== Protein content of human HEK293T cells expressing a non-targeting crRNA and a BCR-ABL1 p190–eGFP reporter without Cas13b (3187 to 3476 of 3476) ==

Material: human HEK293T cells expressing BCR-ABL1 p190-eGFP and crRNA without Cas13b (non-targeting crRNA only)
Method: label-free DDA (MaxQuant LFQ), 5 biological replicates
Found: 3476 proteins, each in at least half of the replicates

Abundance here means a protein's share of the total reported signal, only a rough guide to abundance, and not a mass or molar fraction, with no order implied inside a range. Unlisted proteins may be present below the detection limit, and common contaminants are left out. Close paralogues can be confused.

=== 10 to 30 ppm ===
gene,name
ACSL1,Long-chain-fatty-acid--CoA ligase 1
ACSS1,"Acetyl-coenzyme A synthetase 2-like, mitochondrial"
AGAP3,"Arf-GAP with GTPase, ANK repeat and PH domain-containing protein 3"
AIDA,"Axin interactor, dorsalization-associated protein"
ALDH4A1,"Delta-1-pyrroline-5-carboxylate dehydrogenase, mitochondrial"
AMFR,E3 ubiquitin-protein ligase AMFR
ANKHD1,Ankyrin repeat and KH domain-containing protein 1
ANKRD28,Serine/threonine-protein phosphatase 6 regulatory ankyrin repeat subunit A
ANLN,Anillin
AP1S2,AP-1 complex subunit sigma-2
APOOL,MICOS complex subunit MIC27
ARHGEF1,Rho guanine nucleotide exchange factor 1
ARMCX3,Armadillo repeat-containing X-linked protein 3
ASRGL1,Isoaspartyl peptidase/L-asparaginase
ATAD2,ATPase family AAA domain-containing protein 2
ATG7,Ubiquitin-like modifier-activating enzyme ATG7
ATP11C,Phospholipid-transporting ATPase IG
ATPAF2,ATP synthase mitochondrial F1 complex assembly factor 2
BABAM1,BRISC and BRCA1-A complex member 1
BAZ2A,Bromodomain adjacent to zinc finger domain protein 2A
BCAS2,Pre-mRNA-splicing factor SPF27
BCL2L13,Bcl-2-like protein 13
BCOR,BCL-6 corepressor
BUB1B,Mitotic checkpoint serine/threonine-protein kinase BUB1 beta
C17orf75,Protein Njmu-R1
C5orf22,UPF0489 protein C5orf22
C8orf82,UPF0598 protein C8orf82
CASP6,Caspase-6
CBL,E3 ubiquitin-protein ligase CBL
CBX2,Chromobox protein homolog 2
CC2D1A,Coiled-coil and C2 domain-containing protein 1A
CCDC93,Coiled-coil domain-containing protein 93
CDC42EP1,Cdc42 effector protein 1
CDCA8,Borealin
CDK5RAP1,Mitochondrial tRNA methylthiotransferase CDK5RAP1
CDK5RAP3,CDK5 regulatory subunit-associated protein 3
CDKAL1,Threonylcarbamoyladenosine tRNA methylthiotransferase
CENPH,Centromere protein H
CEP43,Centrosomal protein 43
CERS6,Ceramide synthase 6
CERT1,Ceramide transfer protein
CFAP36,Cilia- and flagella-associated protein 36
CHD8,Chromodomain-helicase-DNA-binding protein 8
CHMP3,Charged multivesicular body protein 3
CLP1,Polyribonucleotide 5'-hydroxyl-kinase Clp1
CNN2,Calponin-2
COMMD4,COMM domain-containing protein 4
COQ9,"Ubiquinone biosynthesis protein COQ9, mitochondrial"
COX20,"Cytochrome c oxidase assembly protein COX20, mitochondrial"
CRYZL1,Quinone oxidoreductase-like protein 1
DCP2,m7GpppN-mRNA hydrolase
DDX55,ATP-dependent RNA helicase DDX55
DENND6A,Protein DENND6A
DHRS7B,Dehydrogenase/reductase SDR family member 7B
DHX8,ATP-dependent RNA helicase DHX8
DIAPH3,Protein diaphanous homolog 3
DNAJC13,DnaJ homolog subfamily C member 13
DNAJC17,DnaJ homolog subfamily C member 17
DUS3L,tRNA-dihydrouridine(47) synthase [NAD(P)(+)]-like
DYNC2H1,Cytoplasmic dynein 2 heavy chain 1
DYNC2LI1,Cytoplasmic dynein 2 light intermediate chain 1
ELOA,Elongin-A
EPN1,Epsin-1
EPS15,Epidermal growth factor receptor substrate 15
ERAL1,"GTPase Era, mitochondrial"
ESS2,Splicing factor ESS-2 homolog
ETFDH,"Electron transfer flavoprotein-ubiquinone oxidoreductase, mitochondrial"
ETHE1,"Persulfide dioxygenase ETHE1, mitochondrial"
EXD2,Exonuclease 3'-5' domain-containing protein 2
EXOC3,Exocyst complex component 3
FAM91A1,Protein FAM91A1
FARS2,"Phenylalanine--tRNA ligase, mitochondrial"
FHOD1,FH1/FH2 domain-containing protein 1
FKBP7,Peptidyl-prolyl cis-trans isomerase FKBP7
FN3KRP,Ketosamine-3-kinase
FNDC3A,Fibronectin type-III domain-containing protein 3A
FSD1,Fibronectin type III and SPRY domain-containing protein 1
FUCA1,Tissue alpha-L-fucosidase
FUCA2,Plasma alpha-L-fucosidase
GALM,Galactose mutarotase
GDAP1,Ganglioside-induced differentiation-associated protein 1
GDPD1,Lysophospholipase D GDPD1
GEMIN6,Gem-associated protein 6
GGT7,Glutathione hydrolase 7
GIT1,ARF GTPase-activating protein GIT1
GLRX5,"Glutaredoxin-related protein 5, mitochondrial"
GOLIM4,Golgi integral membrane protein 4
GPAT4,Glycerol-3-phosphate acyltransferase 4
GRPEL2,"GrpE protein homolog 2, mitochondrial"
GTPBP6,Putative GTP-binding protein 6
HAUS3,HAUS augmin-like complex subunit 3
HAUS5,HAUS augmin-like complex subunit 5
HAUS6,HAUS augmin-like complex subunit 6
HDAC8,Histone deacetylase 8
HDHD3,Haloacid dehalogenase-like hydrolase domain-containing protein 3
HEXIM1,Protein HEXIM1
HIP1,Huntingtin-interacting protein 1
HMGCL,"Hydroxymethylglutaryl-CoA lyase, mitochondrial"
HSD17B11,Estradiol 17-beta-dehydrogenase 11
IFRD2,Interferon-related developmental regulator 2
INF2,Inverted formin-2
INTS1,Integrator complex subunit 1
INTS4,Integrator complex subunit 4
INTS5,Integrator complex subunit 5
ITCH,E3 ubiquitin-protein ligase Itchy homolog
KDM2A,Lysine-specific demethylase 2A
KDM3A,Lysine-specific demethylase 3A
KIAA2013,Uncharacterized protein KIAA2013
KIDINS220,Kinase D-interacting substrate of 220 kDa
KLC2,Kinesin light chain 2
KNOP1,Lysine-rich nucleolar protein 1
KRT8,"Keratin, type II cytoskeletal 8"
LEMD3,Inner nuclear membrane protein Man1
LIPA,Lysosomal acid lipase/cholesteryl ester hydrolase
LNPK,Endoplasmic reticulum junction formation protein lunapark
LRBA,Lipopolysaccharide-responsive and beige-like anchor protein
LRRC1,Leucine-rich repeat-containing protein 1
LSR,Lipolysis-stimulated lipoprotein receptor
LYN,Tyrosine-protein kinase Lyn
MAN2B1,Lysosomal alpha-mannosidase
MARK2,Serine/threonine-protein kinase MARK2
MARS2,"Methionine--tRNA ligase, mitochondrial"
MAX,Protein max
MEAF6,Chromatin modification-related protein MEAF6
MED1,Mediator of RNA polymerase II transcription subunit 1
MED14,Mediator of RNA polymerase II transcription subunit 14
MED15,Mediator of RNA polymerase II transcription subunit 15
MED27,Mediator of RNA polymerase II transcription subunit 27
METTL16,RNA N(6)-adenosine-methyltransferase METTL16
MICALL1,MICAL-like protein 1
MIOS,GATOR2 complex protein MIOS
MLST8,Target of rapamycin complex subunit LST8
MPP1,55 kDa erythrocyte membrane protein
MRPL34,Large ribosomal subunit protein bL34m
MRPS21,Small ribosomal subunit protein bS21m
MSI1,RNA-binding protein Musashi homolog 1
MTA3,Metastasis-associated protein MTA3
MTARC2,Mitochondrial amidoxime reducing component 2
MTFR1L,Mitochondrial fission regulator 1-like
MTIF2,"Translation initiation factor IF-2, mitochondrial"
MTR,Methionine synthase
MVB12A,Multivesicular body subunit 12A
MYCBP2,E3 ubiquitin-protein ligase MYCBP2
NAA35,"N-alpha-acetyltransferase 35, NatC auxiliary subunit"
NBN,Nibrin
NCKIPSD,NCK-interacting protein with SH3 domain
NDUFAF1,"Complex I intermediate-associated protein 30, mitochondrial"
NELFE,Negative elongation factor E
NEMF,Ribosome quality control complex subunit NEMF
NENF,Neudesin
NFYC,Nuclear transcription factor Y subunit gamma
NRM,Nurim
NSMCE4A,Non-structural maintenance of chromosomes element 4 homolog A
NUBPL,Iron-sulfur cluster transfer protein NUBPL
NUCB1,Nucleobindin-1
NUDT12,NAD-capped RNA hydrolase NUDT12
PALD1,Paladin
PCF11,Pre-mRNA cleavage complex 2 protein Pcf11
PFDN4,Prefoldin subunit 4
PFKFB2,"6-phosphofructo-2-kinase/fructose-2,6-bisphosphatase 2"
PHIP,PH-interacting protein
PI4KA,Phosphatidylinositol 4-kinase alpha
PIK3R4,Phosphoinositide 3-kinase regulatory subunit 4
PLBD2,Putative phospholipase B-like 2
PLCB3,"1-phosphatidylinositol 4,5-bisphosphate phosphodiesterase beta-3"
PLXNB2,Plexin-B2
PML,Protein PML
PNKP,Bifunctional polynucleotide phosphatase/kinase
POFUT2,GDP-fucose protein O-fucosyltransferase 2
POGLUT2,Protein O-glucosyltransferase 2
POLR3B,DNA-directed RNA polymerase III subunit RPC2
POLR3D,DNA-directed RNA polymerase III subunit RPC4
POMK,Protein O-mannose kinase
PON2,Serum paraoxonase/arylesterase 2
POP5,Ribonuclease P/MRP protein subunit POP5
PPCS,Phosphopantothenate--cysteine ligase
PPHLN1,Periphilin-1
PPOX,Protoporphyrinogen oxidase
PRKCA,Protein kinase C alpha type
PRPF39,Pre-mRNA-processing factor 39
PRUNE1,Exopolyphosphatase PRUNE1
PSMG2,Proteasome assembly chaperone 2
PSMG4,Proteasome assembly chaperone 4
PTGR2,Prostaglandin reductase 2
PTK2,Focal adhesion kinase 1
QSOX2,Sulfhydryl oxidase 2
RAB24,Ras-related protein Rab-24
RAB29,Ras-related protein Rab-7L1
RAD54L2,Helicase ARIP4
RADX,RPA-related protein RADX
RALGAPB,Ral GTPase-activating protein subunit beta
RARS2,"Probable arginine--tRNA ligase, mitochondrial"
RAVER2,Ribonucleoprotein PTB-binding 2
RBM27,RNA-binding protein 27
RBM4B,RNA-binding protein 4B
RBM6,RNA-binding protein 6
RBMS1/RBMS3,"RNA-binding motif, single-stranded-interacting protein 1"
RDH13,Retinol dehydrogenase 13
REPIN1,DNA-binding protein REPIN1
RFX1,MHC class II regulatory factor RFX1
RHOT1,Mitochondrial Rho GTPase 1
RING1,E3 ubiquitin-protein ligase RING1
RINT1,RAD50-interacting protein 1
RMDN1,Regulator of microtubule dynamics protein 1
RMDN3,Regulator of microtubule dynamics protein 3
RMND5A,E3 ubiquitin-protein transferase RMND5A
RNF123,E3 ubiquitin-protein ligase RNF123
RNF7,RING-box protein 2
RNGTT,mRNA-capping enzyme
ROCK2,Rho-associated protein kinase 2
RPP38,Ribonuclease P protein subunit p38
RRAGC/RRAGD,Ras-related GTP-binding protein C
RTF2,Replication termination factor 2
RXRB,Retinoic acid receptor RXR-beta
SCAF1,"Splicing factor, arginine/serine-rich 19"
SELENBP1,Methanethiol oxidase
SEPTIN3,Neuronal-specific septin-3
SFSWAP,"Splicing factor, suppressor of white-apricot homolog"
SH3GLB2,Endophilin-B2
SH3PXD2B,SH3 and PX domain-containing protein 2B
SLC12A2,Solute carrier family 12 member 2
SLC25A17,Peroxisomal membrane protein PMP34
SLC25A19,Mitochondrial thiamine pyrophosphate carrier
SLC35A4,SLC35A4 upstream open reading frame protein
SLC4A7,Sodium bicarbonate cotransporter 3
SNF8,Vacuolar-sorting protein SNF8
SNX17,Sorting nexin-17
SPTBN2,"Spectrin beta chain, non-erythrocytic 2"
STAU2,Double-stranded RNA-binding protein Staufen homolog 2
STK4,Serine/threonine-protein kinase 4
STRIP1,Striatin-interacting protein 1
STX5,Syntaxin-5
SULT1A1/SULT1A2,Sulfotransferase 1A1
TAF7,Transcription initiation factor TFIID subunit 7
TAF9B/TAF9,Transcription initiation factor TFIID subunit 9B
TASOR,Protein TASOR
TASOR2,Protein TASOR 2
TBC1D13,TBC1 domain family member 13
TBC1D24,TBC1 domain family member 24
TBC1D9B,TBC1 domain family member 9B
TCF25,Ribosome quality control complex subunit TCF25
THAP11,THAP domain-containing protein 11
TMEM147,BOS complex subunit TMEM147
TMEM70,"Transmembrane protein 70, mitochondrial"
TMX4,Thioredoxin-related transmembrane protein 4
TONSL,Tonsoku-like protein
TOPBP1,DNA topoisomerase 2-binding protein 1
TOR1A,Torsin-1A
TOX4,TOX high mobility group box family member 4
TRAFD1,TRAF-type zinc finger domain-containing protein 1
TRIM24,Transcription intermediary factor 1-alpha
TRIP10,Cdc42-interacting protein 4
TRMT2A,tRNA (uracil-5-)-methyltransferase homolog A
TRNT1,"CCA tRNA nucleotidyltransferase 1, mitochondrial"
TTC5,Tetratricopeptide repeat protein 5
UBE2H,Ubiquitin-conjugating enzyme E2 H
UBE3A,Ubiquitin-protein ligase E3A
UPF2,Regulator of nonsense transcripts 2
USP47,Ubiquitin carboxyl-terminal hydrolase 47
UTRN,Utrophin
VPS51,Vacuolar protein sorting-associated protein 51 homolog
VPS53,Vacuolar protein sorting-associated protein 53 homolog
WASHC5,WASH complex subunit 5
WDR11,WD repeat-containing protein 11
WLS,Protein wntless homolog
WNK1,Serine/threonine-protein kinase WNK1
XIAP,E3 ubiquitin-protein ligase XIAP
XPO4,Exportin-4
YIF1B,Protein YIF1B
YPEL5,Protein yippee-like 5
ZBTB8OS,Protein archease
ZCCHC3,Zinc finger CCHC domain-containing protein 3
ZMYM4,Zinc finger MYM-type protein 4
ZNF629,Zinc finger protein 629
ZNHIT3,Zinc finger HIT domain-containing protein 3
ZWILCH,Protein zwilch homolog
ZYG11B,Protein zyg-11 homolog B

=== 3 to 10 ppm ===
gene_name,description
AFG2B,ATPase family gene 2 protein homolog B
AGTPBP1,Cytosolic carboxypeptidase 1
EIF4ENIF1,Eukaryotic translation initiation factor 4E transporter
HSD17B8,(3R)-3-hydroxyacyl-CoA dehydrogenase
IKBKB,Inhibitor of nuclear factor kappa-B kinase subunit beta
NBAS,NBAS subunit of NRZ tethering complex
NIPBL,Nipped-B-like protein
NUF2,Kinetochore protein Nuf2
PARG,Poly(ADP-ribose) glycohydrolase
SPATS2L,SPATS2-like protein
STK11IP,Serine/threonine-protein kinase 11-interacting protein
TARBP1,tRNA (guanosine(18)-2'-O)-methyltransferase TARBP1
VWA8,von Willebrand factor A domain-containing protein 8